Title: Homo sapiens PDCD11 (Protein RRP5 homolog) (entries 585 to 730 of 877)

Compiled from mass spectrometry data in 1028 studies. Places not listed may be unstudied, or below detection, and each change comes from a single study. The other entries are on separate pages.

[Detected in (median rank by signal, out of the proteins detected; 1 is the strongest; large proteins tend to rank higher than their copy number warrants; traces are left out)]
- urinary bladder | #3200 of 4600 (1 study)
- telencephalic organoids | #3600 of 5900 (1 study)
- gingival fibroblasts (Homo sapiens with Human alphaherpesvirus 1) | #3400 of 5200 (1 study)
- colon goblet cells | #4000 of 6800 (1 study)
- kidney cortex | #4000 of 6200 (1 study)
- iPSC-derived dopaminergic neurons | #4800 of 8800 (1 study)
- NCI-H292 cells | #4000 of 6000 (1 study)
- DKFZ-BT66 cells | #4000 of 5700 (1 study)
- thoracic aorta | #4700 of 6800 (1 study)

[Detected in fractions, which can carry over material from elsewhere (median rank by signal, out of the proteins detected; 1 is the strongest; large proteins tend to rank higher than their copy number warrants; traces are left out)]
- RPE1 cells, chromatin | #41 of 4600 (1 study)
- H1299 cells, nuclear inclusions | #39 of 3300 (1 study)
- Huh7 cells, nucleus | #48 of 4200 (1 study)
- fibroblasts, nucleus (Homo sapiens with Murine respirovirus) | #87 of 6600 (1 study)
- fibroblasts, nucleus | #87 of 6600 (1 study)
- HL-60 cells, nucleus | #46 of 1300 (1 study)
- HEK293 cells, chromatin | #91 of 4500 (1 study)
- HCT116 cells, nucleoli | #60 of 970 (1 study)
- HCT116 cells, nucleus | #110 of 3100 (4 studies, 28 to 270)
- HEK293T cells, FUS droplets | #110 of 2400 (1 study)
- KBM-7 cells, chromatin | #140 of 3200 (1 study)
- HAP1 cells, nucleus | #120 of 2400 (1 study)
- HEK293 cells, Sarkosyl-soluble fraction | #150 of 3300 (1 study)
- keratinocytes, integrin adhesion complexes | #180 of 1500 (1 study)
- metastatic melanoma tissue, extracellular vesicles | #370 of 6000 (1 study)
- ARH-77 cells, cell surface | #260 of 2500 (1 study)
- HEK293T cells, microsomes | #430 of 6400 (1 study)
- foreskin fibroblasts, nucleus | #360 of 4500 (1 study)
- U2OS cells, chromatin | #330 of 3600 (2 studies, 220 to 440)
- HCT116 cells, membranes | #270 of 2400 (1 study)
- RPE1 cells, DNA-protein cross-links | #270 of 2200 (1 study)
- U2OS cells, microtubule-enriched residue | #320 of 2800 (1 study)
- HEK293 cells, nucleoplasm | #350 of 3400 (1 study)
- AMO-1 cells, cell surface | #330 of 2600 (3 studies, 300 to 640)
- naive pluripotent stem cells, chromatin | #490 of 5600 (1 study)
- REH cells, nucleus | #250 of 1400 (1 study)
- SK-BR-3 cells, membranes | #340 of 2500 (1 study)
- BV-173 cells, cell surface | #360 of 2500 (1 study)
- RS4;11 cells, cell surface | #390 of 2600 (1 study)
- Jurkat cells, nucleus | #340 of 1900 (1 study)
- iPSC-derived cortical neurons, insoluble fraction | #450 of 3200 (1 study)
- PNT2 cells, membranes | #450 of 3000 (1 study)
- SU-DHL-5 cells, chromatin | #490 of 3400 (1 study)
- KOPN-8 cells, cell surface | #400 of 2100 (1 study)
- U2OS cells, nucleus | #500 of 3100 (1 study)
- EBV B lymphoblastoid cells, cell surface | #470 of 2700 (1 study)
- MM.1S cells, cell surface | #510 of 2900 (1 study)
- BEL-1 cells, cell surface | #460 of 2300 (1 study)
- RPMI 8226 cells, cell surface | #510 of 2900 (2 studies, 440 to 580)
- PC-3 cells, extracellular vesicles | #600 of 3600 (1 study)
- REH cells, cell surface | #500 of 2300 (1 study)
- PC-3 cells, membranes | #750 of 4600 (1 study)
- kidney organoids, extracellular matrix | #690 of 3500 (1 study)
- fibroblasts, organelles | #960 of 6700 (1 study)
- iPSC-derived cardiac fibroblast matrix, decellularized extracellular matrix | #910 of 5700 (1 study)
- TOM-1 cells, cell surface | #600 of 2300 (1 study)
- SEM cells, cell surface | #650 of 2400 (1 study)
- L363 cells, cell surface | #730 of 3000 (1 study)
- MOLM-13 cells, mitochondria | #620 of 2100 (1 study)
- SUP-B15 cells, cell surface | #670 of 2300 (1 study)
- HEK293F cells, nucleus | #1100 of 5100 (1 study)
- pancreatic cancer cell lines, nucleus | #820 of 2800 (1 study)
- HCT116 cells, cytoplasm | #930 of 3200 (1 study)
- kidney organoids, cellular fraction | #1100 of 4100 (1 study)
- fibroblasts, organelles (Homo sapiens with Murine respirovirus) | #1400 of 6700 (1 study)
- rhabdomyosarcoma cells, membranes | #1200 of 4500 (1 study)
- A549 cells, early endosomes (Homo sapiens with Influenza A virus) | #1500 of 7400 (1 study)
- NCCIT cells, membranes | #1000 of 3400 (1 study)
- HBEC34-KT cells, culture medium | #1200 of 5000 (1 study)
- IMR-90 cells, insoluble fraction | #1500 of 7300 (1 study)
- MDA-MB-231 cells, nucleus | #1200 of 4600 (1 study)
- HEK293T cells, extracellular vesicles | #1200 of 4200 (1 study)
- glioblastoma cells, mitochondria-associated membranes | #1700 of 7500 (1 study)
- NGP cells, plasma membrane | #1400 of 5500 (1 study)
- LAPC-4 cells, extracellular vesicles | #1400 of 5600 (1 study)
- A549 cells, late endosomes (Homo sapiens with Influenza A virus) | #1700 of 7200 (1 study)

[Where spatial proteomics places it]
- nucleus | U2OS cells, NCI-H1568 cells, NCI-H1975 cells, NCI-H2009 cells, NCI-H727 cells, Flp-In 293 cells, SGBS adipocytes, SGBS preadipocytes, iNeurons, HCT116 cells, CFBE41o- cells

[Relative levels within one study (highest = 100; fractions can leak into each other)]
- biliary tract cancer cell lines 100, soft tissue cancer cell lines 79, pleura cancer cell lines 77, liver cancer cell lines 69, down to urinary tract cancer cells 46
- CAL-51 cells 100, MCF7 cells 72, MDA-MB-157 cells 68, HCC38 cells 65, down to BT-20 cells 55
- induced pluripotent stem cells 100, embryoid bodies 71, foreskin fibroblasts 45
- BV-173 cells cell surface 100, RS4;11 cells cell surface 92, EBV B lymphoblastoid cells cell surface 80, REH cells cell surface 79, down to SUP-B15 cells cell surface 42
- HL-60 cells 100, Kasumi-1 cells 85, U-937 cells 81, PLB-985 cells 80, down to MM1 cells 35
- KYSE-270 cells 100, SU.86.86 cells 55, TT cells 22, COR-L24 cells 19
- embryonic stem cells 100, 2102Ep cells 84, foreskin fibroblasts 3
- SK-BR-3 cells membranes 100, PNT2 cells membranes 81, Caco-2 cells membranes 7
- induced pluripotent stem cells 100, HUVEC 22, iPSC-derived endothelial cells 22
- fractions of trophectoderm stem cells: nanovesicles 100, whole 44
- pelvis 100, vertebra 70, skull 43
- white adipose tissue 100, stromal vascular fraction 32, adipocytes 7
- HCT116 cells 100, HEK293T cells 70, U2OS cells 62, RPE1 cells 51
- HepG2 cells 100, PLC/PRF/5 cells 99, HuH-1 cells 97, SNU-182 cells 81, down to SNU-387 cells 27
- PANC-1 cells 100, MIA PaCa-2 cells 83, Panc 10.05 cells 75, AsPC-1 cells 72, down to SW1990 cells 47
- HepG2 cells 100, A549 cells 43, K562 cells 39, MCF7 cells 37, down to Jurkat cells 16
- HepG2 cells 100, PLC/PRF/5 cells 99, HuH-1 cells 97, Huh-6 cells 81, down to SNU-387 cells 26
- astrocytes 100, GIN28 cells 67, GIN8 cells 63, GIN31 cells 37
- NIH:OVCAR-3 cells 100, IGROV1 cells 98, ES-2 cells 98, OVSAHO cells 95, down to SK-OV-3 cells 41
- MCF10A cells 100, BT-549 cells 49, MDA-MB-231 cells 25

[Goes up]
- human A375 melanoma cells | CR-1-31-B (10 nM, 36 h) vs DMSO | 1.7x (n=4)
- BRAF-inhibitor-resistant human A375R melanoma cells selected with PLX4032 | CR-1-31-B (10 nM, 36 h) vs DMSO | 1.5x (n=4)
- primary B cells isolated from human peripheral blood and cultured | EBV infection (2 days) vs uninfected | 1.8x (n=3)
- primary B cells isolated from human peripheral blood and cultured | EBV infection (4 days) vs uninfected | 2x (n=3)
- primary B cells isolated from human peripheral blood and cultured | EBV infection (7 days) vs uninfected | 1.9x (n=3)
- primary B cells isolated from human peripheral blood and cultured | EBV infection (14 days) vs uninfected | 1.6x (n=3)
- primary B cells isolated from human peripheral blood and cultured | EBV infection (28 days) vs uninfected | 1.6x (n=3)
- primary chronic lymphocytic leukemia B cells from peripheral blood of patients, cultured ex vivo | 48 h after BCR stimulation vs before stimulation | 1.6x (n=6)
- primary chronic lymphocytic leukemia B cells from peripheral blood of patients, cultured ex vivo | 96 h after BCR stimulation vs before stimulation | 1.8x (n=6)
- extracellular vesicles isolated from the interstitium of human colon tissue | colon tumour vs non-tumour mucosa | 3.4x (n=10)
- colon tissue from colorectal cancer patients | colorectal cancer tumor vs adjacent normal tissue | 2.8x (n=45)
- laser-microdissected epithelial cells from human fallopian tube lesions and high-grade serous carcinoma | invasive carcinoma vs FOXJ1-negative epithelium | 2x (n=6)
- crude chromatin fraction of human HEK293 cells | heat shock vs control | 1.7x (n=3)
- crude chromatin fraction of human HEK293 cells | heat shock followed by recovery vs control | 1.7x (n=3)
- human HFF-1 foreskin fibroblasts | HCMV infection (72 h) vs mock, in wild-type cells | 1.6x (n=4)
- human HFF-1 foreskin fibroblasts | HCMV infection (72 h) vs mock, in ZAP knockout cells | 1.7x (n=4)
- polysomes isolated from human Huh7 cells | poliovirus (3 h) vs mock | 3.2x (n=3)
- polysomes isolated from human Huh7 cells | poliovirus (4 h) vs mock | 4.5x (n=3)
- NP-40-soluble fraction of human IMR90 lung fibroblasts | replicative senescent vs proliferative, both ATP-supplemented | 1.7x (n=4)
- human induced pluripotent stem cells 201B7 vs human dermal fibroblasts HDF1388 in culture | iPSC 201B7 vs parental dermal fibroblasts | 3.6x (n=3)
- human KOLF2.1J iPSCs differentiated into neurons in culture | day 7 of neuronal differentiation vs undifferentiated iPSCs | 1.6x (n=5)
- human KOLF2.1J iPSCs differentiated into neurons in culture | day 14 of neuronal differentiation vs undifferentiated iPSCs | 3.2x (n=5)
- human KOLF2.1J iPSCs differentiated into neurons in culture | day 21 of neuronal differentiation vs undifferentiated iPSCs | 4.1x (n=5)
- human KOLF2.1J iPSCs differentiated into neurons in culture | day 28 of neuronal differentiation vs undifferentiated iPSCs | 4.8x (n=5)
- human Ff-I01 iPSCs differentiated into hepatocyte-like cells in 2D culture | day 11 of differentiation vs day 0 iPSCs | 1.3x (n=3)
- human Jurkat T cells | activation for 6 h vs unstimulated | 1.6x (n=3)
- liver tissue from patients with hepatocellular carcinoma | hepatocellular carcinoma tumor vs adjacent non-tumor tissue | 2.5x (n=124)
- lung tissue of non-small cell lung cancer patients | lung tumor vs normal tumor-adjacent tissue | 1.6x (n=25)
- human NB1 neuroblastoma cells | ALKAL2 with lorlatinib vs ALKAL2 alone, 24 h | 1.5x (n=2)
- human PANC-1 pancreatic cancer cells | PRLX-93936 (500 nM, 10 h) vs DMSO | 1.6x (n=3)
- pancreatic cells differentiated in vitro from human embryonic stem cell line HUES8 | day 59 duct-like organoids vs day 13 pancreatic progenitors | 1.4x (n=3)
- laser-microdissected cells from formalin-fixed prostate tissue of a patient with signet ring cell carcinoma | signet ring carcinoma cells vs non-cancerous epithelial cells | 1.9x (n=3)
- human induced pluripotent stem cell-derived retinal pigment epithelium monolayers | 12 h after enzymatic dissociation vs undissociated monolayer | 1.5x (n=3)
- human induced pluripotent stem cell-derived retinal pigment epithelium monolayers | 48 h after enzymatic dissociation vs undissociated monolayer | 1.6x (n=3)
- in vitro differentiated human SGBS adipocytes | 10 µM TBBPA vs DMSO (8 days) | 1.6x (n=4)
- patient-derived SU-DIPGXIII diffuse midline glioma cells | FB23-2 (8 µM, 24 h) vs DMSO | 1.6x (n=3)
- undifferentiated human THP-1 monocytic cells | 20 nm ammonium gold nanoparticles (15 µg/mL, 24 h) vs untreated | 1.5x (n=3)
- culture supernatant of human U937 cells | TNF plus Smac mimetic plus IDN-6556 (7 h) vs untreated | 7.3x (n=4)
- culture supernatant of human U937 cells | IDN-6556 added to TNF plus Smac mimetic (7 h) | 3.4x (n=4)

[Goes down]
- human 22Rv1 prostate cancer cells vs human RWPE-1 benign prostate epithelial cells | 22Rv1 prostate cancer cells vs benign RWPE-1 cells, both in MEM | 1.7x (n=3)
- human A375 melanoma cells | A922500 (DGAT1 inhibitor, 72 h) vs untreated | 1.6x (n=3)
- human ASC/TERT1 adipose-derived mesenchymal stem cells carrying an empty vector | osteogenic induction for 14 days vs growth medium (day 0), mock control cells | 1.7x (n=3)
- chromatin fraction of human BLaER1 cells | 24 h after induction vs uninduced, both DMSO vehicle | 2.4x (n=3)
- human BT-549 breast cancer cells vs human MCF-10A breast epithelial cells | BT-549 triple-negative breast cancer cells vs non-tumorigenic MCF-10A cells | 2x (n=9)
- engineered cardiac microtissues from human embryonic stem cell-derived cardiomyocytes and fibroblasts | hESC-macrophage engraftment vs no macrophages, day 3 | 1.9x (n=7)
- engineered cardiac microtissues from human embryonic stem cell-derived cardiomyocytes and fibroblasts | hESC-macrophage engraftment vs no macrophages, day 14 | 1.9x (n=9)
- human cerebral organoids derived from stem cells | day 43 vs day 0 of differentiation | 1.6x (n=4)
- human cerebral organoids derived from stem cells | day 70 vs day 0 of differentiation | 2x (n=4)
- human cerebral organoids derived from stem cells | day 120 vs day 0 of differentiation | 2.2x (n=4)
- 10-week cortical organoids differentiated from human induced pluripotent stem cells vs human induced pluripotent stem cells (UCLiOO017-A-1 line) | cortical organoids (IDMA medium) vs undifferentiated iPSCs | 36x (n=3)